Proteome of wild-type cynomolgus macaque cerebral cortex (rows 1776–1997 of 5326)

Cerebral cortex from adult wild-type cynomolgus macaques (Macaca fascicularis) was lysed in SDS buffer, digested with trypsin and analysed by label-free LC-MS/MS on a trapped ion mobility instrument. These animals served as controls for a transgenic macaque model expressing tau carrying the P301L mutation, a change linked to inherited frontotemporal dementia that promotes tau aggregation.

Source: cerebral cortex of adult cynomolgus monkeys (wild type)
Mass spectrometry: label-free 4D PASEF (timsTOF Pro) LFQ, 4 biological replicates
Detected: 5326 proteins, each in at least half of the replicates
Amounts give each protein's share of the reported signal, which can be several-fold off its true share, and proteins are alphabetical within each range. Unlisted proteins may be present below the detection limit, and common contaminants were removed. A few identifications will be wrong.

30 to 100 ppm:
Ig-like domain-containing protein (A0A2K5TP51)
Brain cDNA, clone: QccE-15936, similar to human ADP-ribosylation factor interacting protein 2 (arfaptin2) (ARFIP2) (A0A2K5UK71)
Macaca fascicularis brain cDNA clone: QbsB-10242, similar to human src homology 3 domain-containing protein HIP-55(HIP-55), mRNA, RefSeq: NM_014063.4 (A0A2K5V1X9)
Mitochondrial import inner membrane translocase subunit TIM50 (A0A2K5V2M6)
Brain cDNA, clone: QnpA-11816, similar to human eukaryotic translation initiation factor 2, subunit 2beta, 38kDa (EIF2S2) (A0A2K5W5I2)
Casein kinase substrate phosphoprotein PP28 domain-containing protein (A0A2K5W7S8)
Immunoglobulin-binding protein 1 (A0A2K5WIE3)
Macaca fascicularis brain cDNA clone: QtrA-18666, similar to human peroxisomal D3,D2-enoyl-CoA isomerase (PECI), transcriptvariant 1, mRNA, RefSeq: NM_006117.2 (A0A2K5X229)
40S ribosomal protein S14 (A0A2K5X500)
palmitoyl-CoA hydrolase (A0A7N9CMS2)
Protein transport protein Sec24C (A0A7N9D9T7)
ATP binding cassette subfamily A member 8 (ABCA8) [A0A2K5WU12]
ATP binding cassette subfamily F member 1 (ABCF1) [A0A2K5U733]
Phosphatidylserine lipase ABHD16A (ABHD16A) [Q4R8P0]
Abhydrolase domain containing 6, acylglycerol lipase (ABHD6) [A0A7N9DGE1]
Acetyl-coenzyme A synthetase (ACSS1) [A0A2K5W7L5]
ADAM metallopeptidase domain 11 (ADAM11) [A0A2K5V9H4]
Adenosine kinase (ADK) [A0A7N9D865]
Delta-aminolevulinic acid dehydratase (ALAD) [Q60HH9]
AMP deaminase (AMPD2) [A0A2K5TSL8]
Rho GTPase activating protein 21 (ARHGAP21) [A0A2K5WVJ2]
Armadillo repeat-containing protein 1 (ARMC1) [G7PBX8]
Armadillo repeat containing 10 (ARMC10) [A0A2K5V8K5]
Astrotactin 1 (ASTN1) [A0A2K5W8A6]
Ubiquitin-like modifier-activating enzyme ATG7 (ATG7) [A0A7N9CDU6]
Ataxin 2 like (ATXN2L) [A0A2K5UUU0]
BRI3 binding protein (BRI3BP) [A0A2K5VVW3]
Calcium dependent secretion activator 2 (CADPS2) [A0A2K5TRG9]
Calpastatin (CAST) [A0A2K5V839]
Cystathionine beta-synthase (CBS) [Q58H57]
DNA helicase (CHD4) [A0A2K5WA38]
CKLF like MARVEL transmembrane domain containing 5 (CMTM5) [A0A2K5UPQ2]
CCHC-type zinc finger nucleic acid binding protein (CNBP) [A0A2K5UPD8]
Connector enhancer of kinase suppressor of Ras 2 (CNKSR2) [A0A2K5WKH2]
Coatomer subunit epsilon (COPE) [A0A2K5WQ35]
Carnitine O-palmitoyltransferase 2, mitochondrial (CPT2) [Q60HG9]
Casein kinase 1 delta (CSNK1D) [A0A7N9CAT8]
Dihydrolipoamide acetyltransferase component of pyruvate dehydrogenase complex (DBT) [A0A2K5VT48]
Diacylglycerol kinase (DGKZ) [A0A2K5V5P1]
DLG associated protein 4 (DLGAP4) [A0A2K5V1B3]
DnaJ heat shock protein family (Hsp40) member B12 (DNAJB12) [G7PF24]
DnaJ heat shock protein family (Hsp40) member C13 (DNAJC13) [A0A2K5V5H5]
Eukaryotic translation elongation factor 1 epsilon 1 (EEF1E1) [G8F402]
SMB domain-containing protein (EGM_00421) [G7NWX0]
Calponin (EGM_00856) [A0A2K5VIP8]
Protein shisa-4 (EGM_01525) [A0A7N9D1D7]
Opioid growth factor receptor (OGFr) conserved domain-containing protein (EGM_01890) [G7PFJ2]
C2 domain-containing protein (EGM_02135) [G7PGI0]
PPM-type phosphatase domain-containing protein (EGM_02483) [G7PHB6]
Parvalbumin (EGM_02645) [A0A2K5VH89]
Neuronal kinesin heavy chain (EGM_03419) [A0A8J8YRW8]
Citron Rho-interacting kinase (EGM_03813) [A0A2K5U1S5]
TOG domain-containing protein (EGM_03816) [G7PIT7]
Apoptosis inhibitor 5 (EGM_05708) [A0A2K5WJH3]
Ras-like protein TC21 (EGM_05835) [A0A2K5WCT7]
Switch-associated protein 70 (EGM_05861) [G7PQR3]
NIPSNAP domain-containing protein (EGM_06770) [G7PRS1]
Neuroligin-2 (EGM_07357) [A0A2K5W1Q1]
Fragile X mental retardation syndrome-related protein 2 (EGM_07372) [A0A2K5VES1]
Transmembrane 9 superfamily member (EGM_08588) [G7PVM7]
Arginine/serine-rich-splicing factor 14 (EGM_09470) [G7PX07]
Chondroitin sulfate proteoglycan 3 (EGM_09478) [G7PX13]
IRG-type G domain-containing protein (EGM_09813) [G7PXS8]
EF-hand domain-containing protein (EGM_09953) [G7PY52]
NADH dehydrogenase [ubiquinone] 1 alpha subcomplex subunit 3 (EGM_10101) [G7PYR5]
Ribosomal protein S7 domain-containing protein (EGM_10232) [A0A8J8XCP0]
glutamine--tRNA ligase (EGM_10673) [A0A2K5V8W0]
Cationic amino acid transporter C-terminal domain-containing protein (EGM_10897) [G7NZF1]
Signal recognition particle receptor subunit beta (EGM_11086) [G7NXY8]
Zinc finger RNA-binding protein (EGM_11140) [A0A2K5VD72]
TBC1 domain family member 10B (EGM_11642) [A0A7N9CIJ0]
Ubiquinone biosynthesis protein (EGM_11774) [G7Q180]
26S proteasome regulatory subunit RPN8 (EGM_11901) [G7Q1I8]
IST1 homolog (EGM_11916) [G7Q1J5]
Protein VAC14 homolog (EGM_11934) [A0A2K5WZL7]
TRAPP II complex TRAPPC10 C-terminal domain-containing protein (EGM_12128) [A0A2K5VWA6]
Aminoacyl tRNA synthase complex-interacting multifunctional protein 2 (EGM_12352) [G7P285]
Tectonin beta-propeller repeat-containing protein 1 (EGM_12365) [G7P093]
Ribosome maturation protein SBDS (EGM_12481) [A0A2K5V3B1]
Glycine--tRNA ligase (EGM_12646) [G7P0H2]
Exportin-1/Importin-beta-like domain-containing protein (EGM_12946) [A0A2K5V2K0]
Long-chain-fatty-acid--CoA ligase (EGM_14859) [G7P6N1]
beta-N-acetylhexosaminidase (EGM_15146) [A0A2K5WD70]
BTB domain-containing protein (EGM_15501) [A0A2K5UWN2]
Vacuolar protein sorting-associated protein 33B (EGM_16297) [A0A2K5V6T3]
Epiplakin (EGM_17701) [G7PD43]
AAA+ ATPase domain-containing protein (EGM_18174) [A0A8J8XCG1]
Leucine-rich repeat protein SHOC-2 (EGM_18359) [A0A2K5WRD9]
Sideroflexin-4 (EGM_18405) [A0A2K5VDV4]
Thioredoxin domain-containing protein (EGM_18467) [A0A2K5U780]
Pro-SAAS (EGM_18752) [G7Q2N7]
MICOS complex subunit (EGM_18957) [A0A2K5W1P9]
Mitochondrial import inner membrane translocase subunit (EGM_18998) [A0A2K5X878]
Cullin family profile domain-containing protein (EGM_19145) [A0A2K5W089]
3-hydroxybutyrate dehydrogenase type 2 (EGM_19957) [A0A2K5W3J8]
Syntaxin-binding protein 3 (EGM_20434) [G8F4J5]
Trifunctional purine biosynthetic protein adenosine-3 (EGM_20615) [G8F4U9]
DHHA2 domain-containing protein (EGM_21040) [A0A2K5U0F8]
Ras-related protein R-Ras (EGM_21104) [A0A2K5UN60]
cytochrome-b5 reductase (EGM_21253) [A0A2K5UAI4]
Eukaryotic translation initiation factor 2 alpha kinase 2 (EIF2AK2) [A0A2K5UR00]
Eukaryotic translation initiation factor 3 subunit D (EIF3D) [Q4R8R4]
Eukaryotic translation initiation factor 3 subunit I (EIF3I) [A0A2K5VGS5]
Eukaryotic translation initiation factor 3 subunit J (EIF3J) [A0A2K5UTF1]
Eukaryotic translation initiation factor 4 gamma 3 (EIF4G3) [A0A2K5VA82]
Emerin (EMD) [A0A2K5VSW8]
L-fuconate dehydratase (ENOSF1) [A0A7N9DFH4]
Endoplasmic reticulum protein 44 (ERP44) [G7PRU4]
Enah/Vasp-like (EVL) [A0A2K5U7D7]
fatty acid amide hydrolase (FAAH) [A0A2K5WS51]
F-box protein 41 (FBXO41) [A0A2K5WLL0]
FRY microtubule binding protein (FRY) [A0A7N9CTI4]
Macaca fascicularis brain cDNA clone: QbsB-10785, similar to human tetratricopeptide repeat domain 1 (TTC1), mRNA, RefSeq: NM_003314.1 (G7P6S4)
Macaca fascicularis brain cDNA clone: QmoA-10922, similar to human ring-box 1 (RBX1), mRNA, RefSeq: NM_014248.2 (G7PFM3)
Macaca fascicularis brain cDNA clone: QbsA-10445, similar to human leukocyte receptor cluster (LRC) member 4 (LENG4), mRNA, RefSeq: NM_024298.2 (G7PYS1)
Gamma-aminobutyric acid type A receptor subunit beta1 (GABRB1) [G7P5I7]
UDP-glucose 4-epimerase (GALE) [A0A7N9CDX3]
Glycine amidinotransferase, mitochondrial (GATM) [Q4R806]
Glycerophosphodiester phosphodiesterase domain containing 1 (GDPD1) [A0A2K5U3D2]
glycerol kinase (GK) [A0A2K5TMR9]
Glutamate metabotropic receptor 2 (GRM2) [G7NZX8]
Heparin binding growth factor (HDGF) [A0A2K5WLB0]
HECT-type E3 ubiquitin transferase (HECW2) [A0A2K5WFN1]
Macaca fascicularis brain cDNA clone: QflA-23093, similar to human nascent-polypeptide-associated complex alpha polypeptide(NACA), mRNA, RefSeq: NM_005594.2 (I7G7L7)
Macaca fascicularis brain cDNA clone: QtrA-18020, similar to human similar to FLJ27099 protein (LOC388078), mRNA, RefSeq: XM_370835.1 (I7G9T4)
Lysophosphatidic acid receptor 1 (I7GN66)
mannose-1-phosphate guanylyltransferase (IP6K1) [A0A2K5UBL4]
Importin 9 (IPO9) [A0A2K5VBN9]
Katanin p80 WD40 repeat-containing subunit B1 (KATNB1) [A0A2K5VFA6]
KIAA1217 (KIAA1217) [A0A2K5UR02]
Kinesin family member 1B (KIF1B) [A0A2K5TNC7]
Kinesin-like protein KIF3A (KIF3A) [Q4R628]
Kinesin light chain (KLC2) [A0A2K5VQ86]
Importin subunit alpha (KPNA1) [G7NXS0]
Kynurenine aminotransferase 3 (KYAT3) [G8F3A5]
Lymphocyte cytosolic protein 1 (LCP1) [A0A2K5TK33]
Protein lin-7 homolog (LIN7C) [A0A2K5VUH7]
Lamin B1 (LMNB1) [A0A2K5VC86]
Membrane associated guanylate kinase, WW and PDZ domain containing 2 (MAGI2) [A0A2K5U999]
MARCKS like 1 (MARCKSL1) [A0A2K5UHI3]
Methionine--tRNA ligase, cytoplasmic (MARS1) [A0A2K5UET5]
methylcrotonoyl-CoA carboxylase (MCCC2) [A0A2K5U7P9]
Mitochondrial pyruvate carrier (MPC2) [G8F4T1]
Phosphatidylinositol-3,5-bisphosphate 3-phosphatase (MTMR1) [A0A2K5VS41]
Phosphatidylinositol-3,5-bisphosphate 3-phosphatase (MTMR2) [A0A2K5TPM1]
Metaxin-1 (MTX1) [Q4R3I0]
Myosin light chain kinase (MYLK) [A0A2K5TQ66]
N-acetyl-D-glucosamine kinase (NAGK) [G7PMG1]
Nucleosome assembly protein 1 like 1 (NAP1L1) [A0A2K5TUX2]
Neuron navigator 1 (NAV1) [A0A2K5UQ53]
ATP-dependent (S)-NAD(P)H-hydrate dehydratase (NAXD) [A0A2K5UWD5]
Nectin cell adhesion molecule 1 (NECTIN1) [A0A2K5WR10]
Nidogen 1 (NID1) [A0A7N9CR89]
NIF3-like protein 1 (NIF3L1) [G7PL60]
Nitrilase 1 (NIT1) [A0A2K5TJX1]
Neuronal pentraxin receptor (NPTXR) [A0A2K5X6R5]
Nuclear receptor-binding protein (NRBP1) [Q4R8X0]
Tyrosine-protein kinase receptor (NTRK2) [A0A7N9D1I7]
Nudix hydrolase 5 (NUDT5) [A0A7N9CQS9]
Optineurin (OPTN) [Q95KA2]
Protein kinase C and casein kinase substrate in neurons 2 (PACSIN2) [A0A2K5WWB5]
non-specific serine/threonine protein kinase (PAK2) [G7NYS7]
Protein-serine/threonine kinase (PDK3) [A0A7N9D247]
Penta-EF-hand domain containing 1 (PEF1) [Q4R8F1]
phosphoribosylformylglycinamidine synthase (PFAS) [A0A2K5U000]
Phosphorylase b kinase regulatory subunit (PHKA1) [A0A2K5WQA7]
Phosphatidylinositol binding clathrin assembly protein (PICALM) [A0A2K5WEI4]
Phospholipid phosphatase 3 (PLPP3) [A0A7N9IDR8]
Plexin B1 (PLXNB1) [A0A2K5VBD0]
Peptidyl-prolyl cis-trans isomerase (PPIL1) [A0A2K5WSL3]
Ribose-phosphate pyrophosphokinase 2 (PRPS2) [Q4R4R7]
Prostaglandin E synthase 2 (PTGES2) [Q9N0A4]
aminoacyl-tRNA hydrolase (PTRH2) [G7PUH4]
Poly(U)-binding-splicing factor PUF60 (PUF60) [A0A2K5VG32]
Purine rich element binding protein B (PURB) [A0A2K5W6H6]
Testis cDNA, clone: QtsA-15653, similar to human tumor protein D52-like 2 (TPD52L2), transcript variant6 (Q4R7B8)
QKI, KH domain containing RNA binding (QKI) [A0A7N9CFE2]
RAB31, member RAS oncogene family (RAB31) [A0A2K5WP58]
RAB39B, member RAS oncogene family (RAB39B) [G7Q238]
RAB8B, member RAS oncogene family (RAB8B) [A0A7N9D5G2]
Geranylgeranyl transferase type-2 subunit alpha (RABGGTA) [A0A2K5UCG8]
RALY heterogeneous nuclear ribonucleoprotein (RALY) [A0A2K5V6S2]
Ras-related protein Rap-2 (RAP2B) [A0A2K5UCT0]
Splicing factor 45 (RBM17) [A0A2K5V987]
Reticulocalbin 1 (RCN1) [A0A2K5UMV2]
Retinol dehydrogenase 11 (RDH11) [A0A7N9I9J2]
Regulator of G protein signaling 6 (RGS6) [A0A2K5V6P2]
Small ribosomal subunit protein eS28 (RPS28) [G8F4P1]
Ribosome binding protein 1 (RRBP1) [A0A2K5UFH1]
Sec1 family domain containing 1 (SCFD1) [A0A2K5X101]
Sterol carrier protein 2 (SCP2) [A0A2K5WYV5]
Selenoprotein W (SELENOW) [A0A7N9CDN8]
Seizure related 6 homolog like 2 (SEZ6L2) [A0A2K5VJC1]
SH3 domain-binding glutamic acid-rich-like protein (SH3BGRL2) [A0A7N9CI10]
SH3 domain containing kinase binding protein 1 (SH3KBP1) [A0A2K5W718]
Signal induced proliferation associated 1 like 1 (SIPA1L1) [A0A2K5WL97]
Solute carrier family 25 member 1 (SLC25A1) [A0A2K5VBI0]
Long-chain fatty acid transport protein 4 (SLC27A4) [Q4R3Y4]
SRA stem-loop interacting RNA binding protein (SLIRP) [G7PB36]
Small ArfGAP 1 (SMAP1) [A0A2K5V2P1]
Small nuclear ribonucleoprotein Sm D3 (SNRPD3) [G7PHE1]
Sortilin 1 (SORT1) [A0A2K5VHG2]
SPHK1 interactor, AKAP domain containing (SPHKAP) [A0A7N9D7S2]
Macaca fascicularis brain cDNA clone: QflA-18874, similar to human splicing factor, arginine/serine-rich 3 (SFRS3), mRNA, RefSeq: NM_003017.3 (SRSF3) [Q25NH6]
Stromal interaction molecule 1 (STIM1) [G7PQZ7]
Stomatin like 2 (STOML2) [G7PS14]
Syntaxin binding protein 6 (STXBP6) [G7PA03]
Transcription elongation factor SPT5 (SUPT5H) [A0A2K5WQ61]
TAO kinase 1 (TAOK1) [G7PTY9]
TAR DNA-binding protein 43 (TARDBP) [A0A2K5WEW9]
Transcription factor EB (TFEB) [A0A2K5X0E0]
Translocase of inner mitochondrial membrane 29 (TIMM29) [A0A2K5V0H4]
Transmembrane protein 63B (TMEM63B) [A0A7N9ICI8]
Tankyrase 1 binding protein 1 (TNKS1BP1) [A0A2K5U627]
Tumor susceptibility 101 (TSG101) [A0A2K5V1D3]
Protein tweety homolog 1 (TTYH1) [Q9MZZ8]
Ubiquitin conjugating enzyme E2 I (UBE2I) [A0A7N9D9P9]
Vacuolar protein sorting 45 homolog (VPS45) [A0A7N9IEL5]
VPS50 subunit of EARP/GARPII complex (VPS50) [A0A2K5VMU1]
WD repeat and FYVE domain containing 3 (WDFY3) [A0A7N9CYM2]
Exportin-T (XPOT) [A0A2K5V3Z9]
Zyxin (ZYX) [A0A2K5VL27]